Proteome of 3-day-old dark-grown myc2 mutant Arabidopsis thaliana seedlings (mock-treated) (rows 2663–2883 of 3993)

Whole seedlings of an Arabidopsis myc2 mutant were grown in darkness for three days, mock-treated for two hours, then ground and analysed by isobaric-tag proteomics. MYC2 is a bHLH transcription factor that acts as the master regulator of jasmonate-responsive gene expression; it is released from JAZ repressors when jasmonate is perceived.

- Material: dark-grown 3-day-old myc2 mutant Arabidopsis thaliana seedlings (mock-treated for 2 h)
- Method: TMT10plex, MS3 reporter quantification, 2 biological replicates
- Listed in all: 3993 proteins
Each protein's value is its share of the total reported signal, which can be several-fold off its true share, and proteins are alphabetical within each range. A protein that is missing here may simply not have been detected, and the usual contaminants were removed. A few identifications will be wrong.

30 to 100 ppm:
- AARE, Acylamino-acid-releasing enzyme [Q84LM4]
- ADG2, Glucose-1-phosphate adenylyltransferase large subunit 1, chloroplastic [P55229]
- AGAL1, Alpha-galactosidase 1 [Q9FT97]
- AGD2, Probable aldo-keto reductase 2 [Q84M96]
- ARAC11/ARAC4/ARAC5/…, Rac-like GTP-binding protein ARAC11 [P92978]
- ARP7, Actin-related protein 7 [Q8L4Y5]
- At1g04040, HAD superfamily, subfamily IIIB acid phosphatase [AT1G04040]
- AT1G16810, unknown protein
- At1g16860, Uncharacterized membrane protein At1g16860 [Q9FZ45]
- At1g19130, RmlC-like jelly roll fold protein [AT1G19130]
- AT1G19140.1, FUNCTIONS IN: molecular_function unknown
- At1g20050, Probable 3-beta-hydroxysteroid-Delta(8),Delta(7)-isomerase [O48962]
- At1g23440, Peptidase C15, pyroglutamyl peptidase I-like [AT1G23440]
- AT1G24160, unknown protein
- AT1G24560.1, unknown protein
- At1g26300, BSD domain-containing protein [AT1G26300]
- At1g48660, Auxin-responsive GH3 family protein [AT1G48660]
- At1g49740, PLC-like phosphodiesterases superfamily protein [AT1G49740]
- AT1G52730, Transducin/WD40 repeat-like superfamily protein
- AT1G56000, FAD/NAD(P)-binding oxidoreductase family protein
- At1g63010, SPX domain-containing membrane protein At1g63010 [Q2V4F9]
- At1g64330, myosin heavy chain-related [AT1G64330]
- At1g65220, ARM repeat superfamily protein [AT1G65220]
- At1g71950, Proteinase inhibitor, propeptide [AT1G71950]
- At1g75140, Uncharacterized membrane protein At1g75140 [Q9FRK5]
- AT1G80210.1, Mov34/MPN/PAD-1 family protein
- At2g16860, GCIP-interacting family protein [AT2G16860]
- At2g17340, Damage-control phosphatase At2g17340 [Q949P3]
- At2g25830, Probable transcriptional regulatory protein At2g25830 [O82314]
- At2g26730/At5g53320/At4g23740, Probable inactive receptor kinase At2g26730 [O48788]
- At2g27140, HSP20-like chaperones superfamily protein [AT2G27140]
- AT2G30880, Pleckstrin homology (PH) domain-containing protein
- AT2G37050, Leucine-rich repeat protein kinase family protein
- At2g44640, FUNCTIONS IN: molecular_function unknown [AT2G44640]
- AT3G03270, Adenine nucleotide alpha hydrolases-like superfamily protein
- AT3G05000.1, Transport protein particle (TRAPP) component
- At3g05600, alpha/beta-Hydrolases superfamily protein [AT3G05600]
- AT3G07810, RNA-binding (RRM/RBD/RNP motifs) family protein
- At3g09350, Fes1A [AT3G09350]
- At3g12130, Zinc finger CCCH domain-containing protein 36 [Q9C7C3]
- AT3G13060, evolutionarily conserved C-terminal region 5
- At3g17900, unknown protein [AT3G17900]
- At3g46220, E3 UFM1-protein ligase 1 homolog [Q9LX73]
- At3g51980, ARM repeat superfamily protein [AT3G51980]
- AT3G52390, TatD related DNase
- At3g54130, Ataxin-3 homolog [Q9M391]
- At3g57050, Cystathionine beta-lyase, chloroplastic [P53780]
- At3g59040, Pentatricopeptide repeat-containing protein At3g59040 [Q9LYT2]
- At3g60910, S-adenosyl-L-methionine-dependent methyltransferases superfamily protein [AT3G60910]
- At4g02480, AAA-type ATPase family protein [AT4G02480]
- At4g11040, Probable protein phosphatase 2C 54 [Q9T010]
- At4g11790, Pleckstrin homology (PH) domain superfamily protein [AT4G11790]
- At4g12590, Protein of unknown function DUF106, transmembrane [AT4G12590]
- AT4G23620, Ribosomal protein L25/Gln-tRNA synthetase, anti-codon-binding domain
- AT4G33740, unknown protein
- AT4G35490.1, mitochondrial ribosomal protein L11
- AT4G36210, Protein of unknown function (DUF726)
- At4g36680, Small ribosomal subunit protein mL103 (rPPR7) [Q9M065]
- AT5G01390, DNAJ heat shock family protein
- At5g06660, Protein of unknown function DUF106, transmembrane [AT5G06660]
- At5g11580, Regulator of chromosome condensation (RCC1) family protein [AT5G11580]
- AT5G11700, LOCATED IN: vacuole
- AT5G11910, alpha/beta-Hydrolases superfamily protein
- AT5G14030.4, translocon-associated protein beta (TRAPB) family protein
- AT5G14290, Mitochondrial ribosomal protein L37
- At5g15810, tRNA (guanine(26)-N(2))-dimethyltransferase 1 [Q9LFU5]
- At5g16150, Plastidic glucose transporter 4 [Q56ZZ7]
- At5g20400, 2-oxoglutarate (2OG) and Fe(II)-dependent oxygenase superfamily protein [AT5G20400]
- At5g20660, Zn-dependent exopeptidases superfamily protein [AT5G20660]
- AT5G40510.1, Sucrase/ferredoxin-like family protein
- At5g44440, Berberine bridge enzyme-like 28 [Q9FI21]
- At5g45660, unknown protein [AT5G45660]
- At5g45920, GDSL esterase/lipase At5g45920 [Q6NMR9]
- At5g58410, E3 ubiquitin-protein ligase listerin [Q9FGI1]
- At5g64030, Probable methyltransferase PMT26 [Q8L7V3]
- At5g64180, unknown protein [AT5G64180]
- At5g64460, Phosphoglycerate mutase-like protein 1 [Q9FGF0]
- At5g64816, Uncharacterized protein At5g64816 [Q8L8Q8]
- AT5G66920.1, SKU5 similar 17
- ATG8A/ATG8B, Autophagy-related protein 8a [Q8LEM4]
- ATS3, Embryo-specific protein ATS3 [Q9LYP6]
- ATTI7, Defensin-like protein 192 [Q42330]
- B''GAMMA/B''BETA, Probable serine/threonine protein phosphatase 2A regulatory subunit B''gamma [Q8VZQ4]
- BSK3, Serine/threonine-protein kinase BSK3 [Q8W4L3]
- BUB3.2/BUB3.1, Mitotic checkpoint protein BUB3.2 [Q9C701]
- CALS10, Callose synthase 10 [Q9SJM0]
- CASP1, Casparian strip membrane protein 1 [Q9SIH4]
- CEL1, Endoglucanase 8 [Q9CAC1]
- CESA5, Cellulose synthase A catalytic subunit 5 [UDP-forming] [Q8L778]
- CHLG, Chlorophyll synthase, chloroplastic [Q38833]
- CID12/CID11, Polyadenylate-binding protein-interacting protein 12 [Q9S7N9]
- CKL2, Casein kinase 1-like protein 2 [Q9CAI5]
- CKS1, Cyclin-dependent kinases regulatory subunit 1 [O23249]
- CLPR4, ATP-dependent Clp protease proteolytic subunit-related protein 4, chloroplastic [Q8LB10]
- CLPS3, Protein CLP1 homolog [Q9SR06]
- CML12, Calmodulin-like protein 12 [P25071]
- CP31B, RNA-binding protein CP31B, chloroplastic [Q9FGS0]
- CPK8/CPK7, Calcium-dependent protein kinase 8 [Q42438]
- CSN4, COP9 signalosome complex subunit 4 [Q8L5U0]
- CYSD1, Bifunctional L-3-cyanoalanine synthase/cysteine synthase D1 [Q9S6Z7]
- CYSD2, Bifunctional L-3-cyanoalanine synthase/cysteine synthase D2 [Q9SXS7]
- DCD, Bifunctional D-cysteine desulfhydrase/1-aminocyclopropane-1-carboxylate deaminase, mitochondrial [F4HYF3]
- DEGP9, Protease Do-like 9 [Q9FL12]
- DRP2A, Dynamin-2A [Q9SE83]
- DRT101, Phosphoacetylglucosamine mutase [P57750]
- EBM, Mannosylglycoprotein endo-beta-mannosidase [Q75W54]
- ECP31, Late embryogenesis abundant protein 32 [Q9LJ95]
- EIF4A1, Eukaryotic initiation factor 4A-1 [P41376]
- EIF6-2, Eukaryotic translation initiation factor 6-2 [Q9M060]
- EMB86, Alanine--tRNA ligase, chloroplastic/mitochondrial [Q9FFC7]
- ENGASE1, Cytosolic endo-beta-N-acetylglucosaminidase 1 [F4JZC2]
- EPSIN2, Clathrin interactor EPSIN 2 [Q67YI9]
- FAX1, Protein FATTY ACID EXPORT 1, chloroplastic [Q93V66]
- FDM1/FDM2, Factor of DNA methylation 1 [Q9S9P3]
- FKBP13, Peptidyl-prolyl cis-trans isomerase FKBP13, chloroplastic [Q9SCY2]
- FSD2, Superoxide dismutase [Fe] 2, chloroplastic [Q9LU64]
- GAPCP2, Glyceraldehyde-3-phosphate dehydrogenase GAPCP2, chloroplastic [Q5E924]
- GATA, Glutamyl-tRNA(Gln) amidotransferase subunit A, chloroplastic/mitochondrial [Q9LI77]
- GCP2, Gamma-tubulin complex component 2 [Q9C5H9]
- GET3A, ATPase GET3A [Q949M9]
- GFA2, Chaperone protein dnaJ GFA2, mitochondrial [Q8GWW8]
- GGH1, Gamma-glutamyl hydrolase 1 [Q9SYL6]
- GLO4, Peroxisomal (S)-2-hydroxyacid oxidase GLO4 [Q9LJH5]
- GLYR2, Glyoxylate/succinic semialdehyde reductase 2, chloroplastic [F4I907]
- GNL1, ARF guanine-nucleotide exchange factor GNL1 [Q9FLY5]
- GRF11, 14-3-3-like protein GF14 omicron [Q9S9Z8]
- GRV2, DnaJ homolog subfamily C GRV2 [F4IVL6]
- GSTT1/GSTT3/GSTT2, Glutathione S-transferase T1 [Q9ZRT5]
- GSTU1, Glutathione S-transferase U1 [Q9ZW30]
- GSTU27, Glutathione S-transferase U27 [Q9LZG7]
- HINT1, Adenylylsulfatase HINT1 [Q8GUN2]
- HMG1, 3-hydroxy-3-methylglutaryl-coenzyme A reductase 1 [P14891]
- HMGA, HMG-Y-related protein A [Q43386]
- HOS1, E3 ubiquitin-protein ligase HOS1 [Q84JU6]
- HP30-2, Chloroplastic import inner membrane translocase subunit HP30-2 [Q9FLT9]
- HPR, Glycerate dehydrogenase HPR, peroxisomal [Q9C9W5]
- HSP17.4A, 17.4 kDa class I heat shock protein [P19036]
- IAR1, IAA-alanine resistance protein 1 [Q9M647]
- IDH2, Isocitrate dehydrogenase [NAD] regulatory subunit 2, mitochondrial [P93032]
- IP5P15, Type II inositol polyphosphate 5-phosphatase 15 [Q84W55]
- JAL41, Jacalin-related lectin 41 [Q9FGC5]
- LACS8, Long chain acyl-CoA synthetase 8 [Q9SJD4]
- LACS9, Long chain acyl-CoA synthetase 9, chloroplastic [Q9CAP8]
- LON2, Lon protease homolog 2, peroxisomal [O64948]
- LRR-RLK, Probable leucine-rich repeat receptor-like serine/threonine-protein kinase At3g14840 [C0LGN2]
- LYM2, LysM domain-containing GPI-anchored protein 2 [O23006]
- MAMYB, Transcription factor MAMYB [Q9ASQ2]
- MCM2, DNA replication licensing factor MCM2 [Q9LPD9]
- MitHPPK/DHPS/CytHPPK/DHPS, Folate synthesis bifunctional protein, mitochondrial [Q9SZV3]
- MRL7, Thioredoxin-like fold domain-containing protein MRL7, chloroplastic [F4JLC1]
- MSRB5, Peptide methionine sulfoxide reductase B5 [Q9ZS91]
- MTN1, 5'-methylthioadenosine nucleosidase [Q9T0I8]
- NAGK, Acetylglutamate kinase, chloroplastic [Q9SCL7]
- NIFU4, NifU-like protein 4, mitochondrial [Q9LIG6]
- NOP5-2/NOP5-1, Probable nucleolar protein 5-2 [Q9MAB3]
- NPY5, Phototropic-responsive NPH3 family protein NPY5 [Q0WL52]
- NUDT7, Nudix hydrolase 7 [Q9SU14]
- NUP35, Nuclear pore complex protein NUP35 [O04326]
- NUP54, Nuclear pore complex protein NUP54 [Q8GYF7]
- P5CSB, Delta-1-pyrroline-5-carboxylate synthase B [P54888]
- PANK2, Pantothenate kinase 2 [Q8L5Y9]
- PDIL2-2, Protein disulfide-isomerase like 2-2 [Q9MAU6]
- PDX12, Pyridoxal 5'-phosphate synthase-like subunit PDX1.2 [Q9ZNR6]
- PFD4, Prefoldin subunit 4 [Q9M4B5]
- PGD1, 6-phosphogluconate dehydrogenase, decarboxylating 1, chloroplastic [Q9SH69]
- PICBP, Calmodulin binding protein PICBP [A0A1P8BH59]
- PIR, Protein PIR [Q5S2C3]
- POB1, BTB/POZ domain-containing protein POB1 [Q9FPW6]
- PPCS1/PPCS2, Phosphopantothenate--cysteine ligase 1 [Q8GXR5]
- PRFB1, Peptide chain release factor PrfB1, chloroplastic [Q9LVY0]
- PSRP5, Large ribosomal subunit protein cL37 [Q9LER7]
- PUMP5, Mitochondrial uncoupling protein 5 [Q9SJY5]
- PUR5, Phosphoribosylformylglycinamidine cyclo-ligase, chloroplastic [Q05728]
- PUX7, Plant UBX domain-containing protein 7 [Q94JZ8]
- PYRD, Riboflavin biosynthesis protein PYRD, chloroplastic [Q8GWP5]
- RABA5B, Ras-related protein RABA5b [Q9SRS5]
- RAD23C, Ubiquitin receptor RAD23c [Q84L31]
- RGTA1, Geranylgeranyl transferase type-2 subunit alpha 1 [Q8VYB7]
- RH21, DEAD-box ATP-dependent RNA helicase 21 [P93008]
- RLP51, Receptor-like protein 51 [Q9SN38]
- RP2, Pyruvate, phosphate dikinase regulatory protein 2 [Q9MAC9]
- RPI1, Probable ribose-5-phosphate isomerase 1 [Q9C998]
- RPN9A, 26S proteasome non-ATPase regulatory subunit 13 homolog A [Q8RWF0]
- RPP3A, Large ribosomal subunit protein P3z [Q9SVZ6]
- RPS24B, Small ribosomal subunit protein eS24y [Q8LC83]
- SBE2.1, 1,4-alpha-glucan-branching enzyme 2-1, chloroplastic/amyloplastic [O23647]
- SBE2.2, 1,4-alpha-glucan-branching enzyme 2-2, chloroplastic/amyloplastic [Q9LZS3]
- SBT1.6, Subtilisin-like protease SBT1.6 [O49607]
- SCPL17, Serine carboxypeptidase-like 17 [Q9C7D6]
- SDH2-1, Succinate dehydrogenase [ubiquinone] iron-sulfur subunit 1, mitochondrial [Q8LBZ7]
- SDH7A, Succinate dehydrogenase subunit 7A, mitochondrial [Q9C5E8]
- SECA1, Protein translocase subunit SECA1, chloroplastic [Q9SYI0]
- SNAP33, SNAP25 homologous protein SNAP33 [Q9S7P9]
- SPL14/SPL3/SPL4/…, Squamosa promoter-binding-like protein 14 [Q8RY95]
- SRF6, Protein STRUBBELIG-RECEPTOR FAMILY 6 [Q9C8M9]
- STP13, Sugar transport protein 13 [Q94AZ2]
- SUN1, SUN domain-containing protein 1 [Q9FF75]
- SYP51, Syntaxin-51 [Q9SA23]
- TAP46, PP2A regulatory subunit TAP46 [Q8LDQ4]
- TATA, Sec-independent protein translocase protein TATA, chloroplastic [Q9LKU2]
- TGG4/TGG5, Myrosinase 4 [Q8GRX1]
- TIC56, Protein TIC 56, chloroplastic [Q7Y1W1]
- TIP1-1, Aquaporin TIP1-1 [P25818]
- TNO1, Trans-Golgi network-localized SYP41-interacting protein 1 [F4I9A2]
- TOC33, Translocase of chloroplast 33, chloroplastic [O23680]
- TUBG1/TUBG2, Tubulin gamma-1 chain [P38557]
- UBC18/UBC15, Probable ubiquitin-conjugating enzyme E2 18 [Q9FMM0]
- UBP1A, Oligouridylate-binding protein 1A [Q9SYG4]
- UCH2, Ubiquitin carboxyl-terminal hydrolase 2 [O04482]
- UGE4, UDP-glucose 4-epimerase 4 [Q9C7W7]
- URGT3, UDP-rhamnose/UDP-galactose transporter 3 [Q9FIH5]
- UXS2, UDP-glucuronic acid decarboxylase 2 [Q9LZI2]
- VIP1, Inositol hexakisphosphate and diphosphoinositol-pentakisphosphate kinase VIP1 [F4J8C6]
- VPS25, Vacuolar protein sorting-associated protein 25 [Q8VZC9]
- VPS60-1, Vacuolar protein sorting-associated protein 60.1 [Q9LPN5]
- WHY1, Single-stranded DNA-binding protein WHY1, chloroplastic [Q9M9S3]
- WIT1, WPP domain-interacting tail-anchored protein 1 [Q8L7E5]
- XI-2, Myosin-6 [Q9LKB9]
- XTH24, Xyloglucan endotransglucosylase/hydrolase protein 24 [P24806]
- ZEU1, Thymidylate kinase [Q0WW55]
- ZHD9, Zinc-finger homeodomain protein 9 [Q9LHF0]